== Homo sapiens Mitochondrial import inner membrane translocase subunit Tim9 (TIMM9) (entries 1 to 235 of 706) ==

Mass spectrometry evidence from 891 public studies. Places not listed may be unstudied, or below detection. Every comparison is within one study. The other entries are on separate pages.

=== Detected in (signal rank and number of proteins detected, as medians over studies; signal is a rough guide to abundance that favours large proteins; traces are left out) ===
iPSC-derived dopaminergic neurons | no. 77 of 8800 (1 study)
EBC-1 cells | no. 250 of 5000 (2 studies, 210 to 300)
HEK293T cells (Homo sapiens with Severe acute respiratory syndrome coronavirus 2) | no. 380 of 5200 (1 study)
kidney tubules | no. 410 of 5000 (1 study)
HEL cells | no. 490 of 5500 (1 study)
VL-17A cells | no. 540 of 6100 (1 study)
SK-BR-3 cells | no. 470 of 4500 (2 studies, 360 to 580)
neurons | no. 620 of 5800 (1 study)
double-positive cells | no. 660 of 5800 (1 study)
H1975 cells | no. 480 of 3000 (1 study)
SK-N-BE(2) cells | no. 740 of 6600 (2 studies, 380 to 1100)
SK-N-BE(2)-C cells | no. 730 of 4700 (1 study)
sensorimotor cortex | no. 620 of 3200 (1 study)
HK-2 cells | no. 770 of 4600 (2 studies, 690 to 850)
amniotic fluid cells | no. 600 of 2700 (1 study)
melanoma tumor | no. 600 of 2700 (1 study)
EA.hy926 cells | no. 1000 of 7900 (2 studies, 880 to 1200)
blastocyst | no. 890 of 5800 (1 study)
NBL-S cells | no. 730 of 3900 (1 study)
telencephalic organoids | no. 910 of 5900 (1 study)
middle temporal gyrus | no. 680 of 3200 (1 study)
BT40 cells | no. 830 of 4600 (1 study)
QH cells | no. 740 of 3500 (1 study)
Merkel cell carcinoma xenograft tumor (Homo sapiens with Mus musculus) | no. 1300 of 11000 (1 study)
NCI-H23 cells | no. 930 of 5400 (2 studies, 530 to 1300)
occipital artery | no. 820 of 4200 (1 study)
glioblastoma primary cells | no. 720 of 3200 (1 study)
skin-derived mast cells | no. 840 of 4100 (1 study)
H460 cells | no. 920 of 4800 (2 studies, 370 to 1500)
HL-60 cells | no. 910 of 4600 (4 studies, 560 to 2100)
induced hepatocytes | no. 1000 of 5900 (1 study)
OMM2.5 cells | no. 790 of 3400 (1 study)
leukemic stem/progenitor cells | no. 1200 of 7800 (1 study)
HGEK-16 gingival keratinocytes (Homo sapiens with Aggregatibacter aphrophilus with Aggregatibacter actinomycetemcomitans) | no. 800 of 3300 (1 study)
skin organoid epidermis | no. 1200 of 7100 (1 study)
stem cell-derived islets | no. 950 of 4700 (1 study)
endothelial colony forming cells | no. 1300 of 8300 (1 study)
mobilized peripheral blood CD34+ cells | no. 1300 of 8300 (1 study)
HGEK-16 gingival keratinocytes (Homo sapiens with Aggregatibacter actinomycetemcomitans) | no. 820 of 3300 (1 study)
temporal artery | no. 950 of 4200 (1 study)
HGEK-16 gingival keratinocytes | no. 820 of 3100 (1 study)
HCC1937 cells | no. 950 of 4100 (1 study)
RPMI-8226 cells | no. 1000 of 4900 (3 studies, 800 to 2100)
A431 cells | no. 1200 of 6200 (2 studies, 990 to 1400)
OVCAR-3 cells | no. 1300 of 7300 (3 studies, 800 to 2100)
SCC-25 cells | no. 880 of 3300 (1 study)
CD34+ hematopoietic stem/progenitor cells | no. 1300 of 7000 (1 study)
germinal vesicle oocytes | no. 1200 of 6000 (1 study)
thyroid | no. 730 of 2200 (1 study)
PEO1 cells | no. 1200 of 6300 (1 study)
143B cells | no. 1100 of 4500 (1 study)
right atrial appendage | no. 1000 of 3900 (1 study)
MD55A3 cells | no. 1400 of 7700 (1 study)
KMS-34 cells | no. 1100 of 4700 (1 study)
HGEK-16 gingival keratinocytes (Homo sapiens with Aggregatibacter aphrophilus) | no. 920 of 3300 (1 study)
parietal cortex | no. 980 of 3700 (1 study)
occipital cortex | no. 1000 of 3800 (1 study)
gastric cancer cell lines | no. 1400 of 7500 (1 study)
CD4+CCR6+ T cells | no. 1200 of 5000 (1 study)
H1944 cells | no. 860 of 2700 (1 study)
RH36 cells | no. 1100 of 4300 (1 study)
KCNR cells | no. 1600 of 8700 (1 study)
skin fibroblasts | no. 1200 of 4500 (3 studies, 170 to 1700)
pancreatic cancer cells | no. 1400 of 6300 (1 study)
frontal cortex | no. 1100 of 3900 (4 studies, 980 to 1300)
HSC-6 cells | no. 1000 of 3200 (1 study)
interventricular septum | no. 1300 of 5400 (1 study)
keratinocytes | no. 1100 of 4100 (4 studies, 1000 to 1900)
temporal lobe | no. 1100 of 3800 (1 study)
2-cell embryo | no. 1400 of 6100 (1 study)
prostate | no. 1200 of 4700 (2 studies)
SK-N-BE(2) cells (Homo sapiens with Human alphaherpesvirus 3) | no. 1400 of 5600 (1 study)
monocyte-derived macrophages | no. 1400 of 5800 (5 studies, 670 to 2900)
induced regulatory T cells | no. 1100 of 3500 (1 study)
CD4+ T cells | no. 1600 of 7700 (3 studies, 1200 to 3000)
OV231 cells | no. 1600 of 7200 (1 study)
adipocytes | no. 1100 of 3700 (2 studies, 740 to 1500)
KG-1a cells | no. 1400 of 6000 (1 study)
U-87 MG cells | no. 1600 of 7400 (3 studies, 660 to 1900)
left atrium | no. 1400 of 5300 (1 study)
pancreatic tumor | no. 1600 of 7600 (3 studies, 1600 to 2300)
PC-3 cells | no. 1500 of 6300 (6 studies, 470 to 1800)
A549-ACE2 cells (Homo sapiens with Severe acute respiratory syndrome-related coronavirus) | no. 1400 of 5700 (1 study)
alveolar type 2 epithelial cells | no. 960 of 2600 (1 study)
cerebellar cortex | no. 730 of 1500 (1 study)
Huh7 xenograft tumor (Homo sapiens with Mus musculus) | no. 1300 of 4400 (1 study)
LP-1 cells | no. 1700 of 8100 (1 study)
subcutaneous adipose tissue | no. 1200 of 3600 (2 studies, 990 to 1300)
MCF10A cells | no. 1400 of 4900 (6 studies, 380 to 3300)
colorectal cancer organoids | no. 1500 of 6200 (3 studies, 1300 to 3900)
jejunal enterocytes | no. 1500 of 6200 (1 study)
Mast97 cells | no. 1800 of 8700 (1 study)
neuroblastoma cells | no. 1200 of 3800 (1 study)
adipose tissue mast cells | no. 1100 of 3000 (1 study)
U1 cells (Homo sapiens with Human immunodeficiency virus 1) | no. 1600 of 6400 (1 study)
bone marrow plasma cells | no. 1400 of 4900 (2 studies, 450 to 2400)
N/TERT-1 keratinocytes | no. 1700 of 6900 (1 study)
MAST109 cells | no. 1900 of 8700 (1 study)
OPM-2 cells | no. 1800 of 8100 (1 study)
WaGa cells (Homo sapiens with Merkel cell polyomavirus) | no. 1300 of 4200 (1 study)
SK-N-SH cells (Homo sapiens with Severe acute respiratory syndrome coronavirus 2) | no. 1400 of 4600 (1 study)
pheochromocytoma cells | no. 1300 of 3600 (1 study)
RMG-1 cells | no. 1000 of 2500 (1 study)
PLB-985 cells | no. 1600 of 5900 (1 study)
left ventricle myocardium | no. 1100 of 2800 (1 study)
CD8+ CAR-T cells | no. 1700 of 6400 (1 study)
skeletal muscle fibers | no. 1000 of 2400 (2 studies, 700 to 1400)
peripheral blood mononuclear cells | no. 1600 of 5900 (2 studies)
right atrium | no. 1500 of 5200 (2 studies, 1300 to 1800)
kidney | no. 1100 of 3000 (3 studies, 960 to 1900)
AMO-1 cells | no. 1300 of 3900 (2 studies, 830 to 1800)
NLF cells | no. 1300 of 3600 (1 study)
endometrium | no. 1300 of 4000 (1 study)
memory T cells | no. 1600 of 5500 (1 study)
SK-N-SH cells | no. 1200 of 3300 (1 study)
KYSE-270 cells | no. 1900 of 8300 (1 study)
naive T cells | no. 1600 of 5400 (1 study)
HK-2 cells (Homo sapiens with Severe acute respiratory syndrome coronavirus 2) | no. 1400 of 4300 (1 study)
A549 cells (Homo sapiens with Severe acute respiratory syndrome coronavirus 2) | no. 1400 of 4500 (3 studies, 1000 to 2400)
SK-MEL-239 cells | no. 1500 of 4700 (1 study)
medulla oblongata | no. 1200 of 2900 (1 study)
colorectal adenoma | no. 1600 of 5200 (2 studies, 1300 to 1800)
HEK293T cells | no. 1600 of 5700 (27 studies, middle half 1200 to 2200)
SK-N-SH cells (Homo sapiens with Japanese encephalitis virus) | no. 1200 of 3200 (1 study)
TT cells | no. 2000 of 8100 (1 study)
myospheres | no. 1100 of 2500 (1 study)
high-grade glioma | no. 1500 of 4600 (1 study)
lung adenocarcinoma cells | no. 1800 of 7100 (2 studies, 350 to 3300)
BE(2)-C cells | no. 1300 of 3500 (1 study)
bone marrow mesenchymal stromal cells | no. 1700 of 5800 (1 study)
iPSC-derived midbrain dopaminergic neurons | no. 1800 of 6800 (2 studies, 1500 to 2100)
1411H cells | no. 1000 of 2100 (1 study)
colon organoids | no. 1500 of 4800 (2 studies, 1100 to 2000)
SU.86.86 cells | no. 2000 of 7900 (1 study)
A549-ACE2 cells (Homo sapiens with Severe acute respiratory syndrome coronavirus 2) | no. 1600 of 5400 (2 studies, 1200 to 2000)
neural stem cell spheroids | no. 1200 of 2600 (1 study)
MDA-MB-231 cells | no. 1400 of 4100 (28 studies, middle half 1200 to 2200)
retinal pigment epithelium | no. 1900 of 7100 (1 study)
iPSC-derived neurons | no. 1700 of 5600 (2 studies, 1600 to 1700)
amygdala | no. 930 of 1700 (1 study)
DKFZ-BT40 cells | no. 1700 of 5600 (1 study)
HUVEC-CS cells | no. 1700 of 5900 (1 study)
Huh7 cells | no. 1900 of 7200 (11 studies, middle half 1300 to 3200)
NCI-H1650 cells | no. 1300 of 3300 (1 study)
NCI-H660 cells | no. 2200 of 9500 (1 study)
umbilical cord blood | no. 1100 of 2200 (1 study)
A549-ACE2 cells | no. 1700 of 5400 (2 studies, 1300 to 2100)
SW480 cells | no. 2000 of 7400 (6 studies, 800 to 4800)
prostate cancer organoids | no. 1900 of 7100 (1 study)
CuFi-5 cells | no. 1400 of 3700 (1 study)
NB1 cells | no. 2100 of 8300 (2 studies, 1100 to 3100)
pancreatic islets | no. 1700 of 5200 (2 studies, 1500 to 1800)
OCI-AML3 cells | no. 1700 of 5200 (2 studies, 1200 to 2200)
embryonic stem cells | no. 2000 of 7200 (5 studies, 700 to 4800)
iPSC-derived retinal pigment epithelium | no. 2000 of 7600 (1 study)
activated CD4+ T cells | no. 1400 of 3400 (1 study)
skin mast cells | no. 1200 of 2900 (1 study)
SET-2 cells | no. 1800 of 5900 (1 study)
mesenchymal stem cells | no. 1800 of 6300 (3 studies, 1800 to 3700)
MM6 cells | no. 1800 of 5900 (1 study)
H4 neuroglioma cells | no. 1400 of 3500 (1 study)
testicular peritubular cells | no. 790 of 1200 (1 study)
iPSC-derived cardiomyocytes | no. 1800 of 6000 (5 studies, 890 to 3300)
cerebral cortex | no. 1600 of 4600 (4 studies, 1300 to 1800)
HEK293A cells | no. 1500 of 4400 (1 study)
SGBS preadipocytes | no. 1200 of 2600 (1 study)
WM239A cells | no. 2000 of 7200 (1 study)
U937 cells | no. 1700 of 5400 (6 studies, 380 to 2400)
adrenal gland | no. 1800 of 5600 (2 studies, 1500 to 2100)
coronary artery endothelial cells | no. 1600 of 4700 (3 studies, 1500 to 1800)
KG-1 cells | no. 1900 of 6000 (1 study)
lung | no. 1700 of 5300 (6 studies, 1400 to 3800)
HSMM-C3 cells | no. 1500 of 4100 (1 study)
thymus | no. 1300 of 3100 (1 study)
pancreas | no. 1600 of 4400 (4 studies, 1500 to 1800)
ALL-SIL cells | no. 1400 of 3300 (1 study)
synovial fibroblasts | no. 1500 of 4100 (2 studies, 1200 to 1900)
Jurkat cells | no. 1900 of 6300 (14 studies, middle half 1500 to 2100)
Huh-7 Lunet cells | no. 1300 of 2700 (1 study)
B-ALL cells | no. 1000 of 1800 (1 study)
brain | no. 1600 of 4500 (2 studies, 1300 to 2000)
MCF-7 cells | no. 1800 of 5400 (25 studies, middle half 1300 to 2900)
left ventricle | no. 1700 of 4700 (4 studies, 1200 to 2400)
SH-SY5Y cells | no. 2100 of 7300 (12 studies, middle half 1800 to 2400)
HSB-2 cells | no. 1400 of 3300 (1 study)
LNCaP cells | no. 1700 of 4900 (4 studies, 830 to 2200)
lung tumor | no. 1800 of 5300 (2 studies, 1600 to 2000)
epithelial cells | no. 1300 of 2900 (1 study)
SupT1 cells | no. 1200 of 2300 (1 study)
hTERT RPE-1 cells | no. 2100 of 7100 (3 studies, 1900 to 3600)
DKFZ-BT66 cells | no. 1900 of 5700 (1 study)
HaCaT cells | no. 1600 of 3900 (7 studies, 810 to 3800)
differentiated neural progenitor cells | no. 1900 of 5900 (1 study)
H4 cells | no. 1800 of 5100 (1 study)
UT-7 cells | no. 1900 of 5900 (1 study)
breast cell lines | no. 1200 of 2300 (1 study)
muscle-tendon tissue | no. 1400 of 3000 (1 study)
visceral adipose tissue | no. 990 of 1600 (1 study)
Ewing sarcoma cells | no. 2100 of 7300 (1 study)
ERα-CALUX cells | no. 1700 of 4700 (1 study)
ovarian tumor | no. 2100 of 7300 (3 studies, 1300 to 2300)
Hs 578T cells | no. 1900 of 5800 (1 study)
CFPAC-1 cells | no. 1200 of 2300 (1 study)
SK-N-SH cells (Homo sapiens with West Nile virus) | no. 1400 of 3200 (1 study)
HAP1 cells | no. 2100 of 7100 (5 studies, 1800 to 4400)
heart left ventricle | no. 1900 of 5500 (3 studies, 1700 to 2400)
acute myeloid leukemia cells | no. 1700 of 4300 (1 study)
transplanted colon organoids | no. 1700 of 4700 (1 study)
MDA-MB-415 cells | no. 1600 of 4000 (1 study)
peripheral blood leukocytes | no. 1600 of 4100 (1 study)
prostate tumor xenograft | no. 990 of 1500 (1 study)
hESC-derived organoids | no. 2200 of 7200 (1 study)
Huh7 cells (Homo sapiens with Severe acute respiratory syndrome coronavirus 2) | no. 2000 of 5900 (2 studies, 1200 to 2800)
induced neurons | no. 2100 of 7000 (4 studies, 1900 to 2600)
SUIT-2 cells | no. 1200 of 2300 (2 studies, 1000 to 1400)
HepaRG cells | no. 1200 of 2200 (3 studies, 800 to 1300)
SiHa cells (Homo sapiens with Human papillomavirus type 16) | no. 1600 of 3900 (1 study)
bone marrow leukemic blasts | no. 1200 of 2200 (1 study)
HEK293 cells | no. 2100 of 6400 (32 studies, middle half 1300 to 2500)
HepG2 cells | no. 2100 of 6700 (17 studies, middle half 1900 to 2800)
RS4;11 cells | no. 2000 of 5800 (1 study)
placenta | no. 1300 of 2500 (1 study)
colon goblet cells | no. 2100 of 6800 (1 study)
peripheral blood leukemia cells | no. 2000 of 5600 (3 studies, 1500 to 2000)
peripheral blood AML blasts | no. 1900 of 5500 (1 study)
AML blasts | no. 1800 of 5000 (1 study)
PEER cells | no. 1500 of 3400 (1 study)
PeTa cells | no. 1600 of 3700 (1 study)
SW1990 cells | no. 2200 of 7000 (1 study)
hippocampus | no. 1700 of 4100 (2 studies, 1000 to 2400)
SF188 cells | no. 1400 of 2800 (1 study)
jejunal enteroids | no. 2100 of 6700 (1 study)
ME-1 cells | no. 2000 of 5800 (1 study)
K562 cells | no. 2000 of 5700 (16 studies, middle half 1200 to 2700)
adipose-derived stem cells | no. 1500 of 3100 (1 study)